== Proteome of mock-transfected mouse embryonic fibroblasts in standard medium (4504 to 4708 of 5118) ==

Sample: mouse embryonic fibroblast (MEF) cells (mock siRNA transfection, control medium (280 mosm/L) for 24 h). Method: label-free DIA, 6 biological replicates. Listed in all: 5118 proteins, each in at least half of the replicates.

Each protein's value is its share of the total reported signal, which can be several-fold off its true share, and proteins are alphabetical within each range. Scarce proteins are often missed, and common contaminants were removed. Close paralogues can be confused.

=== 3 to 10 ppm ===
Phosphatidylserine lipase ABHD16A (Abhd16a); Active breakpoint cluster region-related protein (Abr); Malonate--CoA ligase ACSF3, mitochondrial (Acsf3); Actin-related protein 8 (Actr8); AarF domain-containing protein kinase 1 (Adck1); Zinc finger protein AEBP2 (Aebp2); 1-acyl-sn-glycerol-3-phosphate acyltransferase epsilon (Agpat5); A-kinase anchor protein 8-like (Akap8l); AMMECR1-like protein (Ammecr1l); Aminopeptidase N (Anpep); Rho GTPase-activating protein 10 (Arhgap10); Rho GTPase-activating protein 31 (Arhgap31); Rho GTPase-activating protein 35 (Arhgap35); Rho guanine nucleotide exchange factor 10 (Arhgef10); Protein ARK2N (Ark2n); ARL14 effector protein (Arl14ep); Actin-related protein 2/3 complex subunit 1A (Arpc1a); Autophagy-related protein 2 homolog A (Atg2a); BCAS3 microtubule associated cell migration factor (Bcas3); Beclin-1 (Becn1); Bone morphogenetic protein receptor type-2 (Bmpr2); BRCA1-associated protein (Brap).
Calmodulin-regulated spectrin-associated protein 1 (Camsap1); Caskin-2 (Caskin2); Caspase-6 (Casp6); CASP8-associated protein 2 (Casp8ap2); CD9 antigen (Cd9); Cell division cycle-associated protein 2 (Cdca2); Cilia- and flagella-associated protein 57 (Cfap57); Chromodomain-helicase-DNA-binding protein 8 (Chd8); Inhibitor of nuclear factor kappa-B kinase subunit alpha (Chuk); Cytosolic iron-sulfur assembly component 2B (Ciao2b); CDGSH iron-sulfur domain-containing protein 3, mitochondrial (Cisd3); Citramalyl-CoA lyase, mitochondrial (Clybl); Conserved oligomeric Golgi complex subunit 6 (Cog6); Coatomer subunit zeta-2 (Copz2); Copine-8 (Cpne8); Histone lysine acetyltransferase CREBBP (Crebbp); Protein CUSTOS (Custos); CWF19-like protein 2 (Cwf19l2); Cytohesin-3 (Cyth3); DDB1- and CUL4-associated factor 5 (Dcaf5); Disks large homolog 3 (Dlg3); Dedicator of cytokinesis protein 5 (Dock5).
Dedicator of cytokinesis protein 9 (Dock9); ELL-associated factor 1 (Eaf1); Protein ecdysoneless homolog (Ecd); Early growth response protein 1 (Egr1); Eukaryotic translation initiation factor 4E transporter (Eif4enif1); RNA polymerase II elongation factor ELL (Ell); Echinoderm microtubule-associated protein-like 1 (Eml1); Band 4.1-like protein 4A (Epb41l4a); Fanconi anemia group I protein homolog (Fanci); Phenylalanine--tRNA ligase, mitochondrial (Fars2); Protein fem-1 homolog B (Fem1b); FAD synthase (Flad1); Protein farnesyltransferase subunit beta (Fntb); FERM domain-containing protein 4A (Frmd4a); FERM domain-containing protein 4B (Frmd4b); Fibroblast growth factor receptor substrate 2 (Frs2); FUN14 domain-containing protein 1 (Fundc1); FYVE and coiled-coil domain-containing protein 1 (Fyco1); GRB2-associated-binding protein 1 (Gab1); Polypeptide N-acetylgalactosaminyltransferase 10 (Galnt10); Beta-1,3-galactosyl-O-glycosyl-glycoprotein beta-1,6-N-acetylglucosaminyltransferase (Gcnt1); GRB10-interacting GYF protein 1 (Gigyf1).
D-glucuronyl C5-epimerase (Glce); Glucosamine-6-phosphate deaminase 2 (Gnpda2); GRIP1-associated protein 1 (Gripap1); General transcription factor IIH subunit 2 (Gtf2h2); General transcription factor IIH subunit 4 (Gtf2h4); GTP-binding protein 8 (Gtpbp8); HAUS augmin-like complex subunit 1 (Haus1); HAUS augmin-like complex subunit 4 (Haus4); E3 ubiquitin-protein ligase HERC2 (Herc2); 3-hydroxy-3-methylglutaryl-coenzyme A reductase (Hmgcr); Inhibitor of nuclear factor kappa-B kinase subunit beta (Ikbkb); KAT8 regulatory NSL complex subunit 2 (Kansl2); KAT8 regulatory NSL complex subunit 3 (Kansl3); Lysine-specific demethylase 5A (Kdm5a); Kinesin-like protein KIFC3 (Kifc3); Histone-lysine N-methyltransferase 2A (Kmt2a); Histone-lysine N-methyltransferase 2B (Kmt2b); KICSTOR complex protein kaptin (Kptn); Lipase maturation factor 1 (Lmf1); Lipopolysaccharide-responsive and beige-like anchor protein (Lrba); Leucine-rich repeat and calponin homology domain-containing protein 4 (Lrch4); Leucine-rich repeat neuronal protein 4 (Lrrn4).
Latent-transforming growth factor beta-binding protein 1 (Ltbp1); Transcription factor MafK (Mafk); Mitogen-activated protein kinase kinase kinase 4 (Map3k4); Methyl-CpG-binding domain protein 1 (Mbd1); Mediator of RNA polymerase II transcription subunit 13 (Med13); Mediator of RNA polymerase II transcription subunit 15 (Med15); Mediator of RNA polymerase II transcription subunit 27 (Med27); Alpha-1,3-mannosyl-glycoprotein 2-beta-N-acetylglucosaminyltransferase (Mgat1); Multiple inositol polyphosphate phosphatase 1 (Minpp1); Corrinoid adenosyltransferase MMAB (Mmab); Myeloid cell nuclear differentiation antigen-like protein (Mndal); Mitochondrial pyruvate carrier 2 (Mpc2); M-phase phosphoprotein 8 (Mphosph8); Unconventional myosin-Va (Myo5a); Neuronal calcium sensor 1 (Ncs1); NADH dehydrogenase [ubiquinone] 1 beta subcomplex subunit 1 (Ndufb1); NADH dehydrogenase [ubiquinone] 1 beta subcomplex subunit 8, mitochondrial (Ndufb8); Negative elongation factor D (Nelfcd); Neuropilin-1 (Nrp1); FMR1-interacting protein NUFIP1 (Nufip1); Nuclear protein 1 (Nupr1); Protocadherin gamma-A4 (Pcdhga4).
Peroxisomal membrane protein PEX13 (Pex13); Peroxisomal biogenesis factor 19 (Pex19); PHD finger protein 21A (Phf21a); Phosphomannomutase 1 (Pmm1); DNA-directed RNA polymerase I subunit RPA43 (Polr1f); E3 ubiquitin-protein ligase PPP1R11 (Ppp1r11); Protein phosphatase 1 regulatory subunit 21 (Ppp1r21); Serine/threonine-protein phosphatase 2A 56 kDa regulatory subunit beta isoform (Ppp2r5b); DNA-dependent protein kinase catalytic subunit (Prkdc); Protein arginine N-methyltransferase 7 (Prmt7); Major prion protein (Prnp); Pentatricopeptide repeat-containing protein 1, mitochondrial (Ptcd1); Receptor-type tyrosine-protein phosphatase eta (Ptprj); Receptor-type tyrosine-protein phosphatase S (Ptprs); UPF0711 protein C18orf21 homolog (Q5XFZ0); Ras-related protein Rab-28 (Rab28); Rap guanine nucleotide exchange factor 2 (Rapgef2); Ras association domain-containing protein 2 (Rassf2); RB1-inducible coiled-coil protein 1 (Rb1cc1); RNA-binding protein 12B-B (Rbm12b2/Rbm12b1); RNA-binding protein 45 (Rbm45); RNA-binding motif protein, X chromosome (Rbmx).
Rabenosyn-5 (Rbsn); Reticulophagy regulator 1 (Retreg1); E3 ubiquitin-protein ligase RING1 (Ring1); E3 ubiquitin-protein ligase RNF170 (Rnf170); RING finger protein 214 (Rnf214); E3 ubiquitin-protein ligase RNF25 (Rnf25); mRNA-capping enzyme (Rngtt); Retinitis pigmentosa 9 protein homolog (rp9); Ribonuclease P protein subunit p25 (Rpp25); RING1 and YY1-binding protein (Rybp); Protein salvador homolog 1 (Sav1); Selenoprotein S (Selenos); Septin-8 (Septin8); Serine incorporator 1 (Serinc1); Histone-lysine N-methyltransferase SETD2 (Setd2); Histone-lysine N-methyltransferase SETDB1 (Setdb1); SH3 domain-containing protein 19 (Sh3d19); E3 ubiquitin-protein ligase SHPRH (Shprh); Sialate O-acetylesterase (Siae); SKA complex subunit 3 (Ska3); Mitochondrial ornithine transporter 1 (Slc25a15); Mitoferrin-2 (Slc25a28).
Nonsense-mediated mRNA decay factor SMG7 (Smg7); Sorting nexin-33 (Snx33); Extracellular superoxide dismutase [Cu-Zn] (Sod3); Protein Spindly (Spdl1); Msx2-interacting protein (Spen); Signal peptide peptidase-like 2A (Sppl2a); SPRY domain-containing protein 7 (Spryd7); Sterol regulatory element-binding protein 2 (Srebf2); Single-stranded DNA-binding protein 3 (Ssbp3); Signal transducer and activator of transcription 5B (Stat5b); Syntaxin-3 (Stx3); Transcriptional adapter 3 (Tada3); TBC1 domain family member 1 (Tbc1d1); TBC1 domain family member 10B (Tbc1d10b); Tubulin-specific chaperone E (Tbce); Tyrosyl-DNA phosphodiesterase 2 (Tdp2); Tudor domain-containing protein 7 (Tdrd7); Transcription factor E3 (Tfe3); Trans-Golgi network integral membrane protein 1 (Tgoln1); Protein THEM6 (Them6); Translation machinery-associated protein 16 (Tma16); TATA element modulatory factor (Tmf1).
Tonsoku-like protein (Tonsl); Torsin-3A (Tor3a); Protein-tyrosine sulfotransferase 2 (Tpst2); tRNA methyltransferase 10 homolog A (Trmt10a); Hamartin (Tsc1); tRNA-splicing endonuclease subunit Sen15 (Tsen15); Transcription termination factor 1 (Ttf1); Dual specificity protein kinase TTK (Ttk); Speckle targeted PIP5K1A-regulated poly(A) polymerase (Tut1); Terminal uridylyltransferase 4 (Tut4); Gamma-taxilin (Txlng); Ubiquitin-like protein 7 (Ubl7); Ubinuclein-1 (Ubn1); UBX domain-containing protein 6 (Ubxn6); Ubiquitin carboxyl-terminal hydrolase 3 (Usp3); U3 small nucleolar RNA-associated protein 14 homolog B (Utp14b); Intermembrane lipid transfer protein VPS13C (Vps13c); Vacuolar protein sorting-associated protein 37B (Vps37b); Vacuolar protein sorting-associated protein 41 homolog (Vps41); Serine/threonine-protein kinase VRK3 (Vrk3); WD repeat-containing protein 20 (Wdr20); WD repeat-containing protein 37 (Wdr37).
Zinc finger and BTB domain-containing protein 20 (Zbtb20); Palmitoyltransferase ZDHHC8 (Zdhhc8); E3 ubiquitin-protein ligase ZFP91 (Zfp91); Zinc finger protein ZFPM1 (Zfpm1); Zinc finger protein 280D (Znf280d); Zinc finger protein 687 (Znf687); Zinc finger and SCAN domain-containing protein 21 (Zscan21).